TG 17:1_18:2_20:2

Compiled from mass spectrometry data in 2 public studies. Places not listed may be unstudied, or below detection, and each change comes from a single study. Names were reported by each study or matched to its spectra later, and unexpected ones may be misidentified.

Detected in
  inguinal adipose tissue (Mus musculus) | 1 study
  perigonadal adipose tissue (Mus musculus) | 1 study
  liver (Mus musculus) | 1 study
  liver tumor (Mus musculus) | 1 study